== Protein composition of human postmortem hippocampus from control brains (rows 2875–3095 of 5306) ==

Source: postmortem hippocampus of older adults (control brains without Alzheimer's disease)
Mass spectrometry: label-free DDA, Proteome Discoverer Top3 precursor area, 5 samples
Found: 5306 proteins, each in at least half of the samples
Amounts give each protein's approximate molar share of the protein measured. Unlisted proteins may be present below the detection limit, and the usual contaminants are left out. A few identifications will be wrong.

ATG9A Autophagy-related protein 9A [Q7Z3C6]	25 ppm
CYTH2 Cytohesin-2 [Q99418]	25 ppm
SHC3 SHC-transforming protein 3 [Q92529]	25 ppm
TBCE Tubulin-specific chaperone E [Q15813]	25 ppm
NIPSNAP3B Protein NipSnap homolog 3B [Q9BS92]	25 ppm
RPL21 Large ribosomal subunit protein eL21 [P46778]	25 ppm
SLC27A1 Long-chain fatty acid transport protein 1 [Q6PCB7]	25 ppm
RBM4 RNA-binding protein 4 [Q9BWF3]	25 ppm
VWA8 von Willebrand factor A domain-containing protein 8 [A3KMH1]	25 ppm
EIF3M Eukaryotic translation initiation factor 3 subunit M [Q7L2H7]	25 ppm
PIK3R4 Phosphoinositide 3-kinase regulatory subunit 4 [Q99570]	25 ppm
RALGAPA1 Ral GTPase-activating protein subunit alpha-1 [Q6GYQ0]	25 ppm
YOD1 Ubiquitin thioesterase OTU1 [Q5VVQ6]	25 ppm
GSTT2B Glutathione S-transferase theta-2B [P0CG30]	25 ppm
SPTLC1 Serine palmitoyltransferase 1 [O15269]	25 ppm
SSR2 Translocon-associated protein subunit beta [P43308]	24 ppm
PHLDB1 Pleckstrin homology-like domain family B member 1 [Q86UU1]	24 ppm
AP1S1 AP-1 complex subunit sigma-1A [P61966]	24 ppm
SWAP70 Switch-associated protein 70 [Q9UH65]	24 ppm
PARVA Alpha-parvin [Q9NVD7]	24 ppm
PRPSAP1 Phosphoribosyl pyrophosphate synthase-associated protein 1 [Q14558]	24 ppm
LSS Lanosterol synthase [P48449]	24 ppm
CDK14 Cyclin-dependent kinase 14 [O94921]	24 ppm
GRSF1 G-rich sequence factor 1 [Q12849]	24 ppm
RETREG2 Reticulophagy regulator 2 [Q8NC44]	24 ppm
TERF2IP Telomeric repeat-binding factor 2-interacting protein 1 [Q9NYB0]	24 ppm
SLC22A5 Organic cation/carnitine transporter 2 [O76082]	24 ppm
AIFM2 Ferroptosis suppressor protein 1 [Q9BRQ8]	24 ppm
TMX2 Thioredoxin-related transmembrane protein 2 [Q9Y320]	24 ppm
FGFR1OP2 FGFR1 oncogene partner 2 [Q9NVK5]	24 ppm
CLCN4 H(+)/Cl(-) exchange transporter 4 [P51793]	24 ppm
HARS2 Histidine--tRNA ligase, mitochondrial [P49590]	24 ppm
HHATL Protein-cysteine N-palmitoyltransferase HHAT-like protein [Q9HCP6]	24 ppm
NHLRC2 NHL repeat-containing protein 2 [Q8NBF2]	24 ppm
CSPG5 Chondroitin sulfate proteoglycan 5 [O95196]	24 ppm
ABCF3 ATP-binding cassette sub-family F member 3 [Q9NUQ8]	24 ppm
HOPX Homeodomain-only protein [Q9BPY8]	24 ppm
PRDX4 Peroxiredoxin-4 [Q13162]	24 ppm
COQ10B Coenzyme Q-binding protein COQ10 homolog B, mitochondrial [Q9H8M1]	24 ppm
CBFB Core-binding factor subunit beta [Q13951]	24 ppm
MRAS Ras-related protein M-Ras [O14807]	24 ppm
SLC22A23 Solute carrier family 22 member 23 [A1A5C7]	24 ppm
BAG2 BAG family molecular chaperone regulator 2 [O95816]	24 ppm
DDR1 Epithelial discoidin domain-containing receptor 1 [Q08345]	24 ppm
PSMD9 26S proteasome non-ATPase regulatory subunit 9 [O00233]	24 ppm
SPOCK3 Testican-3 [Q9BQ16]	24 ppm
NAPRT Nicotinate phosphoribosyltransferase [Q6XQN6]	24 ppm
TMEM132A Transmembrane protein 132A [Q24JP5]	24 ppm
MRPL37 Large ribosomal subunit protein mL37 [Q9BZE1]	24 ppm
ATXN2 Ataxin-2 [Q99700]	24 ppm
OVCA2 Esterase OVCA2 [Q8WZ82]	24 ppm
ARHGAP32 Rho GTPase-activating protein 32 [A7KAX9]	24 ppm
UBE2F NEDD8-conjugating enzyme UBE2F [Q969M7]	24 ppm
EIF3J Eukaryotic translation initiation factor 3 subunit J [O75822]	24 ppm
FKBP15 FK506-binding protein 15 [Q5T1M5]	24 ppm
GNB1L Guanine nucleotide-binding protein subunit beta-like protein 1 [Q9BYB4]	24 ppm
TARS3 Threonine--tRNA ligase 2, cytoplasmic [A2RTX5]	24 ppm
WDR81 WD repeat-containing protein 81 [Q562E7]	24 ppm
ARPC1B Actin-related protein 2/3 complex subunit 1B [O15143]	24 ppm
VPS4B Vacuolar protein sorting-associated protein 4B [O75351]	24 ppm
STK24 Serine/threonine-protein kinase 24 [Q9Y6E0]	24 ppm
GNG12 Guanine nucleotide-binding protein G(I)/G(S)/G(O) subunit gamma-12 [Q9UBI6]	24 ppm
ADISSP Adipose-secreted signaling protein [Q9GZN8]	24 ppm
TAB1 TGF-beta-activated kinase 1 and MAP3K7-binding protein 1 [Q15750]	24 ppm
TRNT1 CCA tRNA nucleotidyltransferase 1, mitochondrial [Q96Q11]	24 ppm
CCZ1B Vacuolar fusion protein CCZ1 homolog B [P86790]	24 ppm
TTN Titin [Q8WZ42]	23 ppm
JAGN1 Protein jagunal homolog 1 [Q8N5M9]	23 ppm
ACSS3 Acyl-CoA synthetase short-chain family member 3, mitochondrial [Q9H6R3]	23 ppm
PPP2R2D Serine/threonine-protein phosphatase 2A 55 kDa regulatory subunit B delta isoform [Q66LE6]	23 ppm
CACNB1 Voltage-dependent L-type calcium channel subunit beta-1 [Q02641]	23 ppm
GGA1 ADP-ribosylation factor-binding protein GGA1 [Q9UJY5]	23 ppm
TTPAL Alpha-tocopherol transfer protein-like [Q9BTX7]	23 ppm
CCSAP Centriole, cilia and spindle-associated protein [Q6IQ19]	23 ppm
LAMB1 Laminin subunit beta-1 [P07942]	23 ppm
ATL3 Atlastin-3 [Q6DD88]	23 ppm
SNRPN Small nuclear ribonucleoprotein-associated protein N [P63162]	23 ppm
CDC5L Cell division cycle 5-like protein [Q99459]	23 ppm
TIMM8A Mitochondrial import inner membrane translocase subunit Tim8 A [O60220]	23 ppm
GBF1 Golgi-specific brefeldin A-resistance guanine nucleotide exchange factor 1 [Q92538]	23 ppm
STON2 Stonin-2 [Q8WXE9]	23 ppm
HAX1 HCLS1-associated protein X-1 [O00165]	23 ppm
IFIT1 Antiviral innate immune response effector IFIT1 [P09914]	23 ppm
FAM98B Protein FAM98B [Q52LJ0]	23 ppm
RRAS Ras-related protein R-Ras [P10301]	23 ppm
FNTA Protein farnesyltransferase/geranylgeranyltransferase type-1 subunit alpha [P49354]	23 ppm
DCLK1 Serine/threonine-protein kinase DCLK1 [O15075]	23 ppm
STIM2 Stromal interaction molecule 2 [Q9P246]	23 ppm
EIF2B1 Translation initiation factor eIF2B subunit alpha [Q14232]	23 ppm
UBE3C Ubiquitin-protein ligase E3C [Q15386]	23 ppm
SLC35F6 Solute carrier family 35 member F6 [Q8N357]	23 ppm
KALRN Kalirin [O60229]	23 ppm
PPP1R14C Protein phosphatase 1 regulatory subunit 14C [Q8TAE6]	23 ppm
SPATA20 Spermatogenesis-associated protein 20 [Q8TB22]	23 ppm
NUP155 Nuclear pore complex protein Nup155 [O75694]	23 ppm
GPT Alanine aminotransferase 1 [P24298]	23 ppm
TUSC2 Tumor suppressor candidate 2 [O75896]	23 ppm
SYT17 Synaptotagmin-17 [Q9BSW7]	23 ppm
NUDT16L1 Tudor-interacting repair regulator protein [Q9BRJ7]	23 ppm
UQCC2 Ubiquinol-cytochrome c reductase complex assembly factor 2 [Q9BRT2]	23 ppm
FBXO22 F-box only protein 22 [Q8NEZ5]	23 ppm
MAST1 Microtubule-associated serine/threonine-protein kinase 1 [Q9Y2H9]	23 ppm
ADCY9 Adenylate cyclase type 9 [O60503]	23 ppm
LZTS3 Leucine zipper putative tumor suppressor 3 [O60299]	23 ppm
RASA1 Ras GTPase-activating protein 1 [P20936]	23 ppm
STX16 Syntaxin-16 [O14662]	23 ppm
RDH13 Retinol dehydrogenase 13 [Q8NBN7]	23 ppm
CFH Complement factor H [P08603]	23 ppm
INPP5A Inositol polyphosphate-5-phosphatase A [Q14642]	23 ppm
TBC1D13 TBC1 domain family member 13 [Q9NVG8]	23 ppm
OSGEP tRNA N6-adenosine threonylcarbamoyltransferase [Q9NPF4]	23 ppm
ADAM22 Disintegrin and metalloproteinase domain-containing protein 22 [Q9P0K1]	23 ppm
GCN1 Stalled ribosome sensor GCN1 [Q92616]	23 ppm
TMX3 Protein disulfide-isomerase TMX3 [Q96JJ7]	23 ppm
PLEKHA7 Pleckstrin homology domain-containing family A member 7 [Q6IQ23]	23 ppm
CACNA2D3 Voltage-dependent calcium channel subunit alpha-2/delta-3 [Q8IZS8]	23 ppm
PHAF1 Phagosome assembly factor 1 [Q9BSU1]	23 ppm
TACC1 Transforming acidic coiled-coil-containing protein 1 [O75410]	22 ppm
MRPS27 Small ribosomal subunit protein mS27 [Q92552]	22 ppm
ABHD17B Alpha/beta hydrolase domain-containing protein 17B [Q5VST6]	22 ppm
EFEMP1 EGF-containing fibulin-like extracellular matrix protein 1 [Q12805]	22 ppm
SLC30A1 Proton-coupled zinc antiporter SLC30A1 [Q9Y6M5]	22 ppm
ANO6 Anoctamin-6 [Q4KMQ2]	22 ppm
LPCAT1 Lysophosphatidylcholine acyltransferase 1 [Q8NF37]	22 ppm
DOC2A Double C2-like domain-containing protein alpha [Q14183]	22 ppm
ROCK1 Rho-associated protein kinase 1 [Q13464]	22 ppm
DDX1 ATP-dependent RNA helicase DDX1 [Q92499]	22 ppm
RAB23 Ras-related protein Rab-23 [Q9ULC3]	22 ppm
SLMAP Sarcolemmal membrane-associated protein [Q14BN4]	22 ppm
GMPPA Mannose-1-phosphate guanylyltransferase regulatory subunit alpha [Q96IJ6]	22 ppm
TSR2 Pre-rRNA-processing protein TSR2 homolog [Q969E8]	22 ppm
FAM210A Protein FAM210A [Q96ND0]	22 ppm
REEP6 Receptor expression-enhancing protein 6 [Q96HR9]	22 ppm
NOVA2 RNA-binding protein Nova-2 [Q9UNW9]	22 ppm
OXSR1 Serine/threonine-protein kinase OSR1 [O95747]	22 ppm
NOLC1 Nucleolar and coiled-body phosphoprotein 1 [Q14978]	22 ppm
TBXAS1 Thromboxane-A synthase [P24557]	22 ppm
CEMIP2 Cell surface hyaluronidase CEMIP2 [Q9UHN6]	22 ppm
PLSCR4 Phospholipid scramblase 4 [Q9NRQ2]	22 ppm
ADCY8 Adenylate cyclase type 8 [P40145]	22 ppm
ASL Argininosuccinate lyase [P04424]	22 ppm
CLCN7 H(+)/Cl(-) exchange transporter 7 [P51798]	22 ppm
SSR3 Translocon-associated protein subunit gamma [Q9UNL2]	22 ppm
DNM1L Dynamin-1-like protein [O00429]	22 ppm
PRXL2B Prostamide/prostaglandin F synthase [Q8TBF2]	22 ppm
FAM131B Protein FAM131B [Q86XD5]	22 ppm
FCSK L-fucose kinase [Q8N0W3]	22 ppm
KDSR 3-ketodihydrosphingosine reductase [Q06136]	22 ppm
MAP2K6 Dual specificity mitogen-activated protein kinase kinase 6 [P52564]	22 ppm
HTRA1 Serine protease HTRA1 [Q92743]	22 ppm
NT5E 5'-nucleotidase [P21589]	22 ppm
RPA1 Replication protein A 70 kDa DNA-binding subunit [P27694]	22 ppm
PITPNM2 Membrane-associated phosphatidylinositol transfer protein 2 [Q9BZ72]	22 ppm
ANKRD13D Ankyrin repeat domain-containing protein 13D [Q6ZTN6]	22 ppm
DOCK11 Dedicator of cytokinesis protein 11 [Q5JSL3]	22 ppm
CLASP1 CLIP-associating protein 1 [Q7Z460]	22 ppm
PRKAA2 5'-AMP-activated protein kinase catalytic subunit alpha-2 [P54646]	22 ppm
GFPT1 Glutamine--fructose-6-phosphate aminotransferase [isomerizing] 1 [Q06210]	22 ppm
EIF3K Eukaryotic translation initiation factor 3 subunit K [Q9UBQ5]	22 ppm
PCYT1A Choline-phosphate cytidylyltransferase A [P49585]	22 ppm
TRHDE Thyrotropin-releasing hormone-degrading ectoenzyme [Q9UKU6]	22 ppm
SVIP Small VCP/p97-interacting protein [Q8NHG7]	22 ppm
EDC4 Enhancer of mRNA-decapping protein 4 [Q6P2E9]	22 ppm
HS1BP3 HCLS1-binding protein 3 [Q53T59]	22 ppm
BAALC Brain and acute leukemia cytoplasmic protein [Q8WXS3]	22 ppm
DGKE Diacylglycerol kinase epsilon [P52429]	22 ppm
RAB3A Ras-related protein Rab-3A [P20336]	22 ppm
UQCC1 Ubiquinol-cytochrome c reductase complex assembly factor 1 [Q9NVA1]	22 ppm
PXK PX domain-containing protein kinase-like protein [Q7Z7A4]	22 ppm
NAPEPLD N-acyl-phosphatidylethanolamine-hydrolyzing phospholipase D [Q6IQ20]	22 ppm
SUMF2 Inactive C-alpha-formylglycine-generating enzyme 2 [Q8NBJ7]	22 ppm
GNG7 Guanine nucleotide-binding protein G(I)/G(S)/G(O) subunit gamma-7 [O60262]	22 ppm
CLIC1 Chloride intracellular channel protein 1 [O00299]	22 ppm
PSPH Phosphoserine phosphatase [P78330]	22 ppm
DCTN5 Dynactin subunit 5 [Q9BTE1]	22 ppm
OGFRL1 Opioid growth factor receptor-like protein 1 [Q5TC84]	22 ppm
F13A1 Coagulation factor XIII A chain [P00488]	22 ppm
SUGT1 Protein SGT1 homolog [Q9Y2Z0]	22 ppm
MOB3A MOB kinase activator 3A [Q96BX8]	22 ppm
ARMC6 Armadillo repeat-containing protein 6 [Q6NXE6]	21 ppm
MCMBP Mini-chromosome maintenance complex-binding protein [Q9BTE3]	21 ppm
DGKG Diacylglycerol kinase gamma [P49619]	21 ppm
BAX Apoptosis regulator BAX [Q07812]	21 ppm
CSTB Cystatin-B [P04080]	21 ppm
NDUFAF4 NADH dehydrogenase [ubiquinone] 1 alpha subcomplex assembly factor 4 [Q9P032]	21 ppm
MRPS18B Small ribosomal subunit protein mS40 [Q9Y676]	21 ppm
LZTS1 Leucine zipper putative tumor suppressor 1 [Q9Y250]	21 ppm
COMTD1 Catechol O-methyltransferase domain-containing protein 1 [Q86VU5]	21 ppm
SSR4 Translocon-associated protein subunit delta [P51571]	21 ppm
NMRAL1 NmrA-like family domain-containing protein 1 [Q9HBL8]	21 ppm
BRCC3 Lys-63-specific deubiquitinase BRCC36 [P46736]	21 ppm
SPAG9 C-Jun-amino-terminal kinase-interacting protein 4 [O60271]	21 ppm
PPP1R16A Protein phosphatase 1 regulatory subunit 16A [Q96I34]	21 ppm
CREG2 Protein CREG2 [Q8IUH2]	21 ppm
GATC Glutamyl-tRNA(Gln) amidotransferase subunit C, mitochondrial [O43716]	21 ppm
RIMS1 Regulating synaptic membrane exocytosis protein 1 [Q86UR5]	21 ppm
PTBP1 Polypyrimidine tract-binding protein 1 [P26599]	21 ppm
GIMAP4 GTPase IMAP family member 4 [Q9NUV9]	21 ppm
ADAM11 Disintegrin and metalloproteinase domain-containing protein 11 [O75078]	21 ppm
BLMH Bleomycin hydrolase [Q13867]	21 ppm
MBNL2 Muscleblind-like protein 2 [Q5VZF2]	21 ppm
FHIP2A FHF complex subunit HOOK interacting protein 2A [Q5W0V3]	21 ppm
PPP1R1A Protein phosphatase 1 regulatory subunit 1A [Q13522]	21 ppm
ATP6AP2 Renin receptor [O75787]	21 ppm
MRPL17 Large ribosomal subunit protein bL17m [Q9NRX2]	21 ppm
GALE UDP-glucose 4-epimerase [Q14376]	21 ppm
SLC9A6 Sodium/hydrogen exchanger 6 [Q92581]	21 ppm
HLCS Biotin--protein ligase [P50747]	21 ppm
PNN Pinin [Q9H307]	21 ppm
DCC Netrin receptor DCC [P43146]	21 ppm
TPD52L1 Tumor protein D53 [Q16890]	21 ppm
SMIM13 Small integral membrane protein 13 [P0DJ93]	21 ppm
TRIP12 E3 ubiquitin-protein ligase TRIP12 [Q14669]	21 ppm
RAB3D Ras-related protein Rab-3D [O95716]	21 ppm
RAB27B Ras-related protein Rab-27B [O00194]	21 ppm
ADARB1 Double-stranded RNA-specific editase 1 [P78563]	21 ppm
UFD1 Ubiquitin recognition factor in ER-associated degradation protein 1 [Q92890]	21 ppm
NOVA1 RNA-binding protein Nova-1 [P51513]	21 ppm
DAG1 Dystroglycan 1 [Q14118]	21 ppm
NRAS GTPase NRas [P01111]	21 ppm
YES1 Tyrosine-protein kinase Yes [P07947]	21 ppm